**Proteome of human RD embryonal rhabdomyosarcoma cells (1 to 390 of 5070)**

RD is a widely used human cell line derived from embryonal rhabdomyosarcoma, a childhood soft-tissue cancer of cells arrested at an early stage of skeletal muscle development. Whole-cell lysates of control cultures were digested and analysed by label-free LC-MS/MS.

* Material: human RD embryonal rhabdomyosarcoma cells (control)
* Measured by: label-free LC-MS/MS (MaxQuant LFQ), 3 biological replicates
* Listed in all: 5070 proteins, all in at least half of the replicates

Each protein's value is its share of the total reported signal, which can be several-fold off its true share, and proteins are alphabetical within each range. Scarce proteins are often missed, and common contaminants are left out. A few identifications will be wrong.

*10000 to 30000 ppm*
gene	protein
ACTG1	Actin, cytoplasmic 2
H2AC25/H2AC4	Histone H2A type 3
H2BC14/H2BC15/H2BC9/…	Histone H2B type 1-M
H4C1	Histone H4
HSPD1	60 kDa heat shock protein, mitochondrial
VIM	Vimentin

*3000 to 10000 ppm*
gene_name	description
ACTN4	Alpha-actinin-4
ANXA5	Annexin A5
ANXA6	Annexin A6
ATP5F1A	ATP synthase F(1) complex subunit alpha, mitochondrial
ATP5F1B	ATP synthase F(1) complex subunit beta, mitochondrial
DHX9	ATP-dependent RNA helicase A
EEF1A1/EEF1A1P5	Elongation factor 1-alpha 1
EEF2	Elongation factor 2
ENO1	Alpha-enolase
FLNA	Filamin-A
GAPDH	Glyceraldehyde-3-phosphate dehydrogenase
H1-2	Histone H1.2
H3C1/H3-4/H3-5	Histone H3.1
HNRNPA1/HNRNPA1L2	Heterogeneous nuclear ribonucleoprotein A1
HNRNPA2B1	Heterogeneous nuclear ribonucleoproteins A2/B1
HNRNPC	Heterogeneous nuclear ribonucleoproteins C1/C2
HNRNPM	Heterogeneous nuclear ribonucleoprotein M
HNRNPU	Heterogeneous nuclear ribonucleoprotein U
HSP90AB1	Heat shock protein HSP 90-beta
HSP90B1	Endoplasmin
HSPA5	Endoplasmic reticulum chaperone BiP
HSPA8	Heat shock cognate 71 kDa protein
HSPA9	Stress-70 protein, mitochondrial
LDHB	L-lactate dehydrogenase B chain
LMNA	Prelamin-A/C
LMNB1	Lamin-B1
LRPPRC	Leucine-rich PPR motif-containing protein, mitochondrial
MDH2	Malate dehydrogenase, mitochondrial
NCL	Nucleolin
NPM1	Nucleophosmin
PDIA3	Protein disulfide-isomerase A3
PFN1	Profilin-1
PKM	Pyruvate kinase PKM
PPIA	Peptidyl-prolyl cis-trans isomerase A
PRDX1	Peroxiredoxin-1
PRKDC	DNA-dependent protein kinase catalytic subunit
SFPQ	Splicing factor, proline- and glutamine-rich
SHMT2	Serine hydroxymethyltransferase, mitochondrial
SLC25A6	ADP/ATP translocase 3
TPI1	Triosephosphate isomerase
TUBA1B	Tubulin alpha-1B chain
TUBB4B	Tubulin beta-4B chain

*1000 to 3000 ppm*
gene_name	protein
ACAP2	Arf-GAP with coiled-coil, ANK repeat and PH domain-containing protein 2
AHNAK	Neuroblast differentiation-associated protein AHNAK
ALDH18A1	Delta-1-pyrroline-5-carboxylate synthase
ALDOA	Fructose-bisphosphate aldolase A
ANXA1	Annexin A1
ANXA2/ANXA2P2	Annexin A2
ASS1	Argininosuccinate synthase
ATP2A2	Sarcoplasmic/endoplasmic reticulum calcium ATPase 2
ATP5PO	ATP synthase peripheral stalk subunit OSCP, mitochondrial
CALR	Calreticulin
CANX	Calnexin
CCT2	T-complex protein 1 subunit beta
CCT3	T-complex protein 1 subunit gamma
CCT4	T-complex protein 1 subunit delta
CCT5	T-complex protein 1 subunit epsilon
CCT6A	T-complex protein 1 subunit zeta
CCT7	T-complex protein 1 subunit eta
CCT8	T-complex protein 1 subunit theta
CFL1	Cofilin-1
CKAP4	Cytoskeleton-associated protein 4
CLTC	Clathrin heavy chain 1
COL3A1	Collagen alpha-1(III) chain
CS	Citrate synthase, mitochondrial
CYCS	Cytochrome c
DDX21	Nucleolar RNA helicase 2
DDX5	Probable ATP-dependent RNA helicase DDX5
DES	Desmin
DPYSL5	Dihydropyrimidinase-related protein 5
DYNC1H1	Cytoplasmic dynein 1 heavy chain 1
ECH1	Delta(3,5)-Delta(2,4)-dienoyl-CoA isomerase, mitochondrial
ECHS1	Enoyl-CoA hydratase, mitochondrial
EEF1D	Elongation factor 1-delta
EEF1G	Elongation factor 1-gamma
EIF3A	Eukaryotic translation initiation factor 3 subunit A
EIF4A1	Eukaryotic initiation factor 4A-I
FASN	Fatty acid synthase
FLNC	Filamin-C
FSCN1	Fascin
GANAB	Neutral alpha-glucosidase AB
GLUD1/GLUD2	Glutamate dehydrogenase 1, mitochondrial
H2AC7	Histone H2A type 1-D
H2BC1	Histone H2B type 1-A
H2BC21/H2BC3/H2BC17	Histone H2B type 2-E
HADHA	Trifunctional enzyme subunit alpha, mitochondrial
HNRNPA3	Heterogeneous nuclear ribonucleoprotein A3
HNRNPD	Heterogeneous nuclear ribonucleoprotein D0
HNRNPH1	Heterogeneous nuclear ribonucleoprotein H
HNRNPK	Heterogeneous nuclear ribonucleoprotein K
HNRNPL	Heterogeneous nuclear ribonucleoprotein L
HSP90AA1	Heat shock protein HSP 90-alpha
HSPE1	10 kDa heat shock protein, mitochondrial
HYOU1	Hypoxia up-regulated protein 1
ILF3	Interleukin enhancer-binding factor 3
IMMT	MICOS complex subunit MIC60
KHSRP	Far upstream element-binding protein 2
KPNB1	Importin subunit beta-1
LAMB1	Laminin subunit beta-1
LAMC1	Laminin subunit gamma-1
LDHA	L-lactate dehydrogenase A chain
LGALS1	Galectin-1
LMNB2	Lamin-B2
MATR3	Matrin-3
MSN	Moesin
MYH9	Myosin-9
MYOF	Myoferlin
NES	Nestin
NME2	Nucleoside diphosphate kinase B
NONO	Non-POU domain-containing octamer-binding protein
NUMA1	Nuclear mitotic apparatus protein 1
OAT	Ornithine aminotransferase, mitochondrial
P4HB	Protein disulfide-isomerase
PA2G4	Proliferation-associated protein 2G4
PARP1	Poly [ADP-ribose] polymerase 1
PDIA4	Protein disulfide-isomerase A4
PDIA6	Protein disulfide-isomerase A6
PGK1	Phosphoglycerate kinase 1
PHB1	Prohibitin 1
PHB2	Prohibitin-2
PLEC	Plectin
PNMA5	Paraneoplastic antigen-like protein 5
PPIB	Peptidyl-prolyl cis-trans isomerase B
PRDX3	Thioredoxin-dependent peroxide reductase, mitochondrial
PRKCSH	Glucosidase 2 subunit beta
PRPF8	Pre-mRNA-processing-splicing factor 8
PTBP1	Polypyrimidine tract-binding protein 1
RACK1	Small ribosomal subunit protein RACK1
RAN	GTP-binding nuclear protein Ran
RBMX	RNA-binding motif protein, X chromosome
RPL12	Large ribosomal subunit protein uL11
RPL13	Large ribosomal subunit protein eL13
RPL15	Large ribosomal subunit protein eL15
RPL18	Large ribosomal subunit protein eL18
RPL26	Large ribosomal subunit protein uL24
RPL28	Large ribosomal subunit protein eL28
RPL3	Large ribosomal subunit protein uL3
RPL4	Large ribosomal subunit protein uL4
RPL5	Large ribosomal subunit protein uL18
RPL6	Large ribosomal subunit protein eL6
RPL7	Large ribosomal subunit protein uL30
RPL7A	Large ribosomal subunit protein eL8
RPL8	Large ribosomal subunit protein uL2
RPN1	Dolichyl-diphosphooligosaccharide--protein glycosyltransferase subunit 1
RPS11	Small ribosomal subunit protein uS17
RPS13	Small ribosomal subunit protein uS15
RPS18	Small ribosomal subunit protein uS13
RPS19	Small ribosomal subunit protein eS19
RPS2	Small ribosomal subunit protein uS5
RPS3	Small ribosomal subunit protein uS3
RPS3A	Small ribosomal subunit protein eS1
RPS4X	Small ribosomal subunit protein eS4, X isoform
RPS5	Small ribosomal subunit protein uS7
RPS8	Small ribosomal subunit protein eS8
RPS9	Small ribosomal subunit protein uS4
RSL1D1	Ribosomal L1 domain-containing protein 1
S100A11	Protein S100-A11
SERBP1	SERPINE1 mRNA-binding protein 1
SERPINH1	Serpin H1
SLC25A3	Solute carrier family 25 member 3
SLC25A5	ADP/ATP translocase 2
SMARCA5	SWI/SNF-related matrix-associated actin-dependent regulator of chromatin subfamily A member 5
SNRNP200	U5 small nuclear ribonucleoprotein 200 kDa helicase
SPTBN1	Spectrin beta chain, non-erythrocytic 1
STIP1	Stress-induced-phosphoprotein 1
SYNCRIP	Heterogeneous nuclear ribonucleoprotein Q
TAGLN2	Transgelin-2
TCP1	T-complex protein 1 subunit alpha
TKT	Transketolase
TMPO	Lamina-associated polypeptide 2, isoform alpha
TOP1	DNA topoisomerase 1
TPR	Nucleoprotein TPR
TRIM28	Transcription intermediary factor 1-beta
TUBB	Tubulin beta chain
TUFM	Elongation factor Tu, mitochondrial
VCL	Vinculin
VCP	Transitional endoplasmic reticulum ATPase
VDAC1	Non-selective voltage-gated ion channel VDAC1
VDAC2	Non-selective voltage-gated ion channel VDAC2
VDAC3	Non-selective voltage-gated ion channel VDAC3
XRCC5	X-ray repair cross-complementing protein 5
XRCC6	X-ray repair cross-complementing protein 6
YWHAQ	14-3-3 protein theta
YWHAZ	14-3-3 protein zeta/delta

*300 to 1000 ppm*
symbol	name
AARS1	Alanine--tRNA ligase, cytoplasmic
ACAA2	3-ketoacyl-CoA thiolase, mitochondrial
ACAT1	Acetyl-CoA acetyltransferase, mitochondrial
ACO2	Aconitate hydratase, mitochondrial
ACSL3	Fatty acid CoA ligase Acsl3
ACTC1/ACTA1	Actin, alpha cardiac muscle 1
AHCY	Adenosylhomocysteinase
AK2	Adenylate kinase 2, mitochondrial
ALDH1B1	Aldehyde dehydrogenase X, mitochondrial
APMAP	Adipocyte plasma membrane-associated protein
ATAD3B	ATPase family AAA domain-containing protein 3B
ATIC	Bifunctional purine biosynthesis protein ATIC
ATP1A1	Sodium/potassium-transporting ATPase subunit alpha-1
ATP5F1C	ATP synthase F(1) complex subunit gamma, mitochondrial
ATP5IF1	ATPase inhibitor, mitochondrial
ATP5PB	ATP synthase peripheral stalk subunit b, mitochondrial
ATP5PD	ATP synthase peripheral stalk subunit d, mitochondrial
BCAP31	B-cell receptor-associated protein 31
CALU	Calumenin
CAP1	Adenylyl cyclase-associated protein 1
CD44	CD44 antigen
CHCHD3	MICOS complex subunit MIC19
CHD4	Chromodomain-helicase-DNA-binding protein 4
CNBP	CCHC-type zinc finger nucleic acid binding protein
COL14A1	Collagen alpha-1(XIV) chain
COLGALT1	Procollagen galactosyltransferase 1
COPA	Coatomer subunit alpha
CORO1C	Coronin-1C
COX4I1	Cytochrome c oxidase subunit 4 isoform 1, mitochondrial
CSE1L	Exportin-2
CTSD	Cathepsin D
DDB1	DNA damage-binding protein 1
DDOST	Dolichyl-diphosphooligosaccharide--protein glycosyltransferase 48 kDa subunit
DDX39B	Spliceosome RNA helicase DDX39B
DDX3X	ATP-dependent RNA helicase DDX3X
DHX15	ATP-dependent RNA helicase DHX15
DLD	Dihydrolipoyl dehydrogenase, mitochondrial
DYSF	Dysferlin
EEF1B2	Elongation factor 1-beta
EFTUD2	116 kDa U5 small nuclear ribonucleoprotein component
EIF2S3/EIF2S3B	Eukaryotic translation initiation factor 2 subunit 3
EIF4A3	Eukaryotic initiation factor 4A-III
EIF5A/EIF5AL1	Eukaryotic translation initiation factor 5A-1
ELAVL1	ELAV-like protein 1
EPRS1	Bifunctional glutamate/proline--tRNA ligase
ERH	Enhancer of rudimentary homolog
ERO1A	ERO1-like protein alpha
ERP29	Endoplasmic reticulum resident protein 29
ERP44	Endoplasmic reticulum resident protein 44
ESYT1	Extended synaptotagmin-1
ETFA	Electron transfer flavoprotein subunit alpha, mitochondrial
FKBP10	Peptidyl-prolyl cis-trans isomerase FKBP10
G3BP1	Ras GTPase-activating protein-binding protein 1
GARS1	Glycine--tRNA ligase
GCN1	Stalled ribosome sensor GCN1
GLS	Glutaminase kidney isoform, mitochondrial
GNB1	Guanine nucleotide-binding protein G(I)/G(S)/G(T) subunit beta-1
GPD2	Glycerol-3-phosphate dehydrogenase, mitochondrial
GPI	Glucose-6-phosphate isomerase
GSN	Gelsolin
GTF2I	General transcription factor II-I
H1-5	Histone H1.5
H2AZ2/H2AZ1	Histone H2A.V
HADHB	Trifunctional enzyme subunit beta, mitochondrial
HK1	Hexokinase-1
HMGB1/HMGB1P1	High mobility group protein B1
HNRNPDL	Heterogeneous nuclear ribonucleoprotein D-like
HNRNPF	Heterogeneous nuclear ribonucleoprotein F
HNRNPR	Heterogeneous nuclear ribonucleoprotein R
HNRNPUL1	Heterogeneous nuclear ribonucleoprotein U-like protein 1
HP1BP3	Heterochromatin protein 1-binding protein 3
HSD17B4	Peroxisomal multifunctional enzyme type 2
HSPA4	Heat shock 70 kDa protein 4
IARS2	Isoleucine--tRNA ligase, mitochondrial
IGF2BP1	Insulin-like growth factor 2 mRNA-binding protein 1
IGF2R	Cation-independent mannose-6-phosphate receptor
ILF2	Interleukin enhancer-binding factor 2
KHDRBS1	KH domain-containing, RNA-binding, signal transduction-associated protein 1
LARS1	Leucine--tRNA ligase, cytoplasmic
LMAN1	Protein ERGIC-53
LONP1	Lon protease homolog, mitochondrial
LRRC59	Leucine-rich repeat-containing protein 59
MACF1	Microtubule-actin cross-linking factor 1, isoforms 1/2/3/4/5
MAP4	Microtubule-associated protein 4
MEST	Mesoderm-specific transcript homolog protein
MIF	Macrophage migration inhibitory factor
MRPL12	
MYBBP1A	Myb-binding protein 1A
MYL6	Myosin light polypeptide 6
NACA	Nascent polypeptide-associated complex subunit alpha
NAP1L1	Nucleosome assembly protein 1-like 1
NOLC1	Nucleolar and coiled-body phosphoprotein 1
NOP2	28S rRNA (cytosine(4447)-C(5))-methyltransferase
NOP56	Nucleolar protein 56
P3H1	Prolyl 3-hydroxylase 1
P4HA1	Prolyl 4-hydroxylase subunit alpha-1
PABPC1/PABPC3	Polyadenylate-binding protein 1
PAICS	Bifunctional phosphoribosylaminoimidazole carboxylase/phosphoribosylaminoimidazole succinocarboxamide synthetase
PARK7	Parkinson disease protein 7
PCBP1	Poly(rC)-binding protein 1
PCBP2	Poly(rC)-binding protein 2
PGAM1	Phosphoglycerate mutase 1
PHGDH	D-3-phosphoglycerate dehydrogenase
PLOD1	Procollagen-lysine,2-oxoglutarate 5-dioxygenase 1
POP1	Ribonucleases P/MRP protein subunit POP1
PPP1CB	Serine/threonine-protein phosphatase PP1-beta catalytic subunit
PPP2R1A	Serine/threonine-protein phosphatase 2A 65 kDa regulatory subunit A alpha isoform
PRDX6	Peroxiredoxin-6
PSAP	Prosaposin
PSAT1	Phosphoserine aminotransferase
PSMA1	Proteasome subunit alpha type-1
RAB10	Ras-related protein Rab-10
RAB11B/RAB11A	Ras-related protein Rab-11B
RAB1A	Ras-related protein Rab-1A
RAB2A	Ras-related protein Rab-2A
RAB7A	Ras-related protein Rab-7a
RALY	RNA-binding protein Raly
RANBP2	E3 SUMO-protein ligase RanBP2
RBBP7	Histone-binding protein RBBP7
RBM14	RNA-binding protein 14
RCN1	Reticulocalbin-1
RPL10	Large ribosomal subunit protein uL16
RPL10A	Large ribosomal subunit protein uL1
RPL11	Large ribosomal subunit protein uL5
RPL13A	Large ribosomal subunit protein uL13
RPL14	Large ribosomal subunit protein eL14
RPL17	Large ribosomal subunit protein uL22
RPL18A	Large ribosomal subunit protein eL20
RPL19	Large ribosomal subunit protein eL19
RPL21	Large ribosomal subunit protein eL21
RPL22	Large ribosomal subunit protein eL22
RPL23	Large ribosomal subunit protein uL14
RPL23A	Large ribosomal subunit protein uL23
RPL24	Large ribosomal subunit protein eL24
RPL27	Large ribosomal subunit protein eL27
RPL27A	Large ribosomal subunit protein uL15
RPL30	Large ribosomal subunit protein eL30
RPL32	Large ribosomal subunit protein eL32
RPL34	Large ribosomal subunit protein eL34
RPL35	Large ribosomal subunit protein uL29
RPL35A	Large ribosomal subunit protein eL33
RPL36	Large ribosomal subunit protein eL36
RPL37A	Large ribosomal subunit protein eL43
RPL9	Large ribosomal subunit protein uL6
RPLP0	Large ribosomal subunit protein uL10
RPN2	Dolichyl-diphosphooligosaccharide--protein glycosyltransferase subunit 2
RPS10	Small ribosomal subunit protein eS10
RPS12	Small ribosomal subunit protein eS12
RPS15A	Small ribosomal subunit protein uS8
RPS16	Small ribosomal subunit protein uS9
RPS17	Small ribosomal subunit protein eS17
RPS20	Small ribosomal subunit protein uS10
RPS25	Small ribosomal subunit protein eS25
RPS26/RPS26P11	Small ribosomal subunit protein eS26
RPS27A	Ubiquitin-ribosomal protein eS31 fusion protein
RPS6	Small ribosomal subunit protein eS6
RPS7	Small ribosomal subunit protein eS7
RPSA	Small ribosomal subunit protein uS2
RRBP1	Ribosome-binding protein 1
RTN4	Reticulon-4
RUVBL1	RuvB-like 1
RUVBL2	RuvB-like 2
SAFB	Scaffold attachment factor B1
SDHA	Succinate dehydrogenase [ubiquinone] flavoprotein subunit, mitochondrial
SEPTIN7	Septin-7
SET/SETSIP	Protein SET
SF3B1	Splicing factor 3B subunit 1
SF3B2	Splicing factor 3B subunit 2
SF3B3	Splicing factor 3B subunit 3
SFXN1	Sideroflexin-1
SLC25A24	Mitochondrial adenyl nucleotide antiporter SLC25A24
SLIRP	SRA stem-loop-interacting RNA-binding protein, mitochondrial
SND1	Staphylococcal nuclease domain-containing protein 1
SNRPB/SNRPN	Small nuclear ribonucleoprotein-associated proteins B and B'
SNRPD2	Small nuclear ribonucleoprotein Sm D2
SPTAN1	Spectrin alpha chain, non-erythrocytic 1
SRRM2	Serine/arginine repetitive matrix protein 2
SRSF1	Serine/arginine-rich splicing factor 1
SRSF3	Serine/arginine-rich splicing factor 3
SRSF7	Serine/arginine-rich splicing factor 7
SSB	Lupus La protein
SSBP1	Single-stranded DNA-binding protein, mitochondrial
STMN1	Stathmin
STT3A	Dolichyl-diphosphooligosaccharide--protein glycosyltransferase subunit STT3A
TFRC	Transferrin receptor protein 1
TLN1	Talin-1
TMSB10	Thymosin beta-10
TMSB4X	Thymosin beta-4
TPM3	Tropomyosin alpha-3 chain
TPM4	Tropomyosin alpha-4 chain
TRA2B	Transformer-2 protein homolog beta
TRAP1	Heat shock protein 75 kDa, mitochondrial
TXN	Thioredoxin
TXNDC5	Thioredoxin domain-containing protein 5
UBA1	Ubiquitin-like modifier-activating enzyme 1
UCHL1	Ubiquitin carboxyl-terminal hydrolase isozyme L1
UGGT1	UDP-glucose:glycoprotein glucosyltransferase 1
VAPA	Vesicle-associated membrane protein-associated protein A
WARS1	Tryptophan--tRNA ligase, cytoplasmic
YWHAE	14-3-3 protein epsilon

The list is led by histones, chaperones, cytoskeletal and glycolytic proteins, typical of a rapidly dividing cancer cell line. Mitochondrial proteins such as HSPD1, ATP synthase subunits and LRPPRC are also prominent.